# PLEKHF2 (Pleckstrin homology domain-containing family F member 2), Homo sapiens [Q9H8W4] (entries 1 to 177 of 355)

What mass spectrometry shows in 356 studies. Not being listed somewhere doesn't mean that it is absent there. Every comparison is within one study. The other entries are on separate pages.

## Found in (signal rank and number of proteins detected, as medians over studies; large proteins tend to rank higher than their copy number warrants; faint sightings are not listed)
blood	#650 of 3400 (1 study)
BT-474 cells	#1200 of 5800 (4 studies, 760 to 3600)
naive B cells	#980 of 3300 (2 studies, 760 to 1200)
IMR-90 cells	#1600 of 7500 (1 study)
blood platelets	#1300 of 3200 (3 studies, 920 to 1900)
platelets	#1400 of 3500 (5 studies, 940 to 1900)
breast tumor	#1800 of 5700 (2 studies, 1300 to 2200)
MCF7-TR cells	#1300 of 3100 (1 study)
B cells	#1600 of 4400 (2 studies, 800 to 2400)
mammary epithelial and breast cancer cell lines	#1600 of 4300 (1 study)
NIH:OVCAR-3 cells	#1700 of 4900 (1 study)
MFM223 and MDA-MB-231 cells	#2100 of 6900 (1 study)
glomeruli	#1500 of 3400 (2 studies, 410 to 2600)
pleura	#2000 of 5500 (1 study)
PC-3 cells	#2400 of 7500 (5 studies, 2000 to 4000)
MCF7 and T47D cells	#2400 of 7400 (1 study)
OCI-Ly1 cells	#2500 of 7900 (1 study)
T47D cells	#2100 of 5200 (4 studies, 1300 to 2500)
KM12SM cells	#2400 of 6700 (1 study)
mesangial cells	#2400 of 6800 (1 study)
bone marrow plasma cells	#1900 of 4400 (2 studies, 1400 to 2400)
chronic lymphocytic leukemia cells	#1900 of 4000 (2 studies, 1700 to 2000)
prostate cancer cells	#2900 of 9600 (1 study)
tear fluid	#1700 of 3100 (3 studies, 950 to 2100)
head and neck squamous cell carcinoma tumor	#2900 of 9200 (1 study)
peripheral blood mononuclear cells	#2400 of 6100 (4 studies, 2100 to 2900)
A431 cells	#2800 of 7900 (3 studies, 2200 to 5200)
KG-1 cells	#2500 of 6000 (1 study)
prostate cancer organoids	#2800 of 7100 (1 study)
LPS141 cells	#2700 of 6600 (1 study)
monocytes	#1800 of 3000 (1 study)
VL-17A cells	#2600 of 6100 (1 study)
vertebra	#2500 of 5700 (1 study)
H460 cells	#2700 of 6500 (1 study)
bronchoalveolar lavage fluid	#2300 of 4600 (1 study)
mobilized peripheral blood CD34+ cells	#3100 of 8300 (1 study)
skin organoid epidermis	#2800 of 7100 (1 study)
Panc 10.05 cells	#2500 of 5500 (1 study)
pelvis	#2500 of 5400 (1 study)
limbal epithelial stem cells	#2200 of 4100 (1 study)
neutrophils	#1700 of 2500 (1 study)
monocyte-derived macrophages	#2600 of 5700 (5 studies, 1700 to 2600)
U937 cells	#2500 of 5400 (6 studies, 1400 to 4600)
MCF-7 cells	#2600 of 5400 (23 studies, middle half 2200 to 3000)
nasal mucosa	#2200 of 4000 (1 study)
keratinocytes	#2300 of 4300 (1 study)
HEL cells	#2600 of 5500 (1 study)
Burkitt lymphoma tumor	#2500 of 4900 (1 study)
KM12L4a cells	#2700 of 5600 (1 study)
HPAC cells	#2800 of 6100 (1 study)
T-ALL cells	#3100 of 7500 (1 study)
22Rv1 cells	#2900 of 6700 (3 studies, 1900 to 4900)
KM12C cells	#3000 of 6800 (1 study)
oral squamous cell carcinoma	#2500 of 4600 (1 study)
KBM-7 cells	#3200 of 7500 (1 study)
anterior lens capsule	#2700 of 5500 (1 study)
melanoma	#3200 of 7400 (2 studies, 1700 to 4700)
microglia	#3200 of 7200 (1 study)
leukemic stem/progenitor cells	#3300 of 7800 (1 study)
SK-MEL-2 cells	#3000 of 6600 (1 study)
SUM159PT cells	#2900 of 6000 (2 studies, 2700 to 3000)
THP-1 macrophages (Homo sapiens with Vaccinia virus)	#3200 of 7200 (1 study)
NCI-H660 cells	#3600 of 9500 (1 study)
lung endothelial cells	#3500 of 8500 (1 study)
HCC1937 cells	#2400 of 4100 (1 study)
kidney endothelial cells	#3500 of 8500 (1 study)
NCI-H292 cells	#2900 of 6000 (1 study)
adipose tissue mast cells	#2100 of 3000 (1 study)
K562 cells	#3200 of 6900 (14 studies, middle half 2800 to 4100)
MDA-MB-415 cells	#2400 of 4000 (1 study)
cardiac endothelial cells	#3500 of 8400 (1 study)
aortic endothelial cells	#3600 of 8600 (1 study)
blood neutrophils	#2600 of 4700 (2 studies, 2300 to 3000)
brain endothelial cells	#3600 of 8500 (1 study)
JJN-3 cells	#3600 of 8400 (1 study)
OECM-1 cells	#3200 of 6700 (1 study)
HFFF-TERT fibroblasts (Homo sapiens with Human betaherpesvirus 5)	#3400 of 7800 (1 study)
HaCaT cells	#3300 of 7100 (4 studies, 1200 to 4600)
blood outgrowth endothelial cells	#3600 of 8300 (1 study)
MDA-MB-468 cells	#3200 of 6700 (3 studies, 3100 to 5900)
kidney cortex	#3100 of 6200 (1 study)
pancreatic tumor	#3600 of 8200 (2 studies, 2900 to 4300)
jejunal enterocytes	#3100 of 6200 (1 study)
liver endothelial cells	#3600 of 8400 (1 study)
vertebra bone marrow	#2900 of 5400 (1 study)
placenta barrier model	#3300 of 7000 (1 study)
tonsil	#2800 of 5000 (1 study)
UT-7 cells	#3100 of 5900 (1 study)
HUVEC	#3800 of 8900 (2 studies, 3500 to 4100)
pancreatic cancer cell lines	#2400 of 3500 (1 study)
hematopoietic stem cells	#2400 of 3500 (1 study)
AsPC-1 cells	#3400 of 6700 (1 study)
Kasumi-1 cells	#2800 of 4500 (3 studies, 2600 to 4100)
pelvis bone marrow	#3100 of 5500 (1 study)
kidney	#3100 of 5400 (2 studies, 2000 to 4200)
skin-derived mast cells	#2700 of 4100 (1 study)
lung	#3900 of 8800 (3 studies, 2500 to 5100)
HCCLM3 cells	#3200 of 5800 (1 study)
mature monocyte-derived dendritic cells (Homo sapiens with human herpesvirus 2)	#2600 of 3800 (1 study)
CD34+ hematopoietic stem/progenitor cells	#3500 of 7000 (1 study)
Ramos cells	#2900 of 4700 (2 studies, 1700 to 4100)
iPSC-derived microglia	#3500 of 6700 (2 studies, 3000 to 4000)
monocyte-derived mature dendritic cells (Homo sapiens with Human alphaherpesvirus 1)	#2600 of 3900 (1 study)
SK-MEL-147 cells	#3800 of 8000 (1 study)
THP-1 macrophages	#3200 of 5500 (4 studies, 2800 to 3500)
skull	#3000 of 5100 (1 study)
NCI-H2030 cells	#3800 of 7900 (1 study)
SK-OV-3 cells	#3000 of 4900 (2 studies, 2900 to 3000)
dermal fibroblasts	#3700 of 7500 (2 studies, 3500 to 3800)
MCF10A cells	#3900 of 8400 (2 studies, 3500 to 4400)
monocyte-derived mature dendritic cells (Homo sapiens with Human alphaherpesvirus 2)	#2700 of 3900 (1 study)
PL-21 cells	#3300 of 5700 (1 study)
iPSC-derived macrophages	#3700 of 7200 (2 studies, 3100 to 4200)
KURAMOCHI cells	#3100 of 5100 (1 study)
colorectal tumor	#3900 of 8000 (2 studies, 3700 to 4100)
liver	#3700 of 7000 (3 studies, 3200 to 4200)
esophagus	#3400 of 6000 (1 study)
H441 cells	#3900 of 7700 (2 studies, 3200 to 4500)
ME-1 cells	#3400 of 5800 (1 study)
U1 cells (Homo sapiens with Human immunodeficiency virus 1)	#3600 of 6400 (1 study)
HEK293 cells	#3700 of 7100 (9 studies, middle half 2800 to 5200)
OKF6/TERT1 cells	#2900 of 4100 (1 study)
JHOC-5 cells	#3700 of 6900 (2 studies, 3000 to 4400)
SW620 cells	#3700 of 6800 (3 studies, 2800 to 5100)
VCaP cells	#3600 of 6300 (2 studies, 3000 to 4100)
ovarian tumor	#4200 of 8900 (1 study)
MDA-MB-231-LM2 cells	#3400 of 5600 (1 study)
medulloblastoma	#4100 of 8200 (1 study)
medulloblastoma tumor	#4100 of 8300 (1 study)
tumor	#3600 of 6200 (1 study)
LNCaP AI cells	#3700 of 6700 (1 study)
skin	#3200 of 5000 (2 studies, 2900 to 3500)
MDA-MB-231 cells	#4000 of 7800 (6 studies, 3000 to 5300)
PANC-1 cells	#4000 of 7800 (3 studies, 4000 to 4600)
SD-1 cells	#3400 of 5700 (1 study)
NCI-H1975 cells	#4100 of 7900 (1 study)
SW480 cells	#4100 of 7900 (5 studies, 2200 to 5300)
HT-29 cells	#4500 of 9400 (2 studies, 4400 to 4500)
right atrium	#3300 of 5200 (1 study)
Jurkat cells	#4000 of 7500 (7 studies, 2900 to 4600)
Capan-2 cells	#3200 of 4900 (1 study)
gingival fibroblasts (Homo sapiens with Human alphaherpesvirus 1)	#3300 of 5200 (1 study)
DU145 cells	#3600 of 6000 (1 study)
choroid plexus organoids	#3700 of 6300 (1 study)
HPAF-II cells	#3300 of 4900 (1 study)
HEK293T cells	#4300 of 8500 (7 studies, 2600 to 6300)
MEG-01 cells	#4000 of 7300 (2 studies, 3600 to 4300)
skin fibroblasts	#3500 of 5700 (3 studies, 1300 to 4700)
memory T cells	#3500 of 5500 (1 study)
organotypic epidermis	#3800 of 6700 (1 study)
SW1463 cells	#4300 of 8600 (1 study)
metastatic pancreatic ductal adenocarcinoma tumor	#3900 of 7000 (1 study)
BT-549 cells	#3700 of 6100 (2 studies, 2200 to 5200)
SNU-C5 cells (Homo sapiens with Escherichia coli)	#4500 of 9100 (1 study)
pancreas	#3700 of 6200 (1 study)
liver metastasis	#4000 of 7000 (1 study)
HLE-B3 cells	#3200 of 4600 (1 study)
BLM cells	#4200 of 7700 (1 study)
kidney tubulointerstitium	#3900 of 6800 (1 study)
AML cells	#3700 of 6000 (3 studies, 2900 to 3700)
U2OS cells	#4300 of 8000 (4 studies, 3700 to 4800)
MOLM-13 cells	#4200 of 7600 (2 studies, 3600 to 4700)
Huh7 cells	#4300 of 8200 (3 studies, 3500 to 5600)
SNU-C5 cells	#4300 of 8000 (1 study)
T cells	#3500 of 5100 (1 study)
osteoblasts	#4100 of 7100 (1 study)
SH-SY5Y cells	#4600 of 9000 (2 studies, 4500 to 4700)
KG-1a cells	#3800 of 6000 (1 study)
urothelial cells	#4200 of 7500 (1 study)
breast	#3900 of 6600 (2 studies, 3600 to 4300)
SaOS-2 cells	#3600 of 5400 (2 studies, 2300 to 4800)
DAOY cells	#4100 of 7000 (1 study)
RC-K8 cells	#4300 of 7800 (1 study)
DKFZ-BT66 cells	#3700 of 5700 (1 study)
bronchial epithelial cells	#3600 of 5500 (1 study)
kidney tubular epithelial cells	#4700 of 9200 (1 study)
HEL92.1.7 cells	#3800 of 5800 (1 study)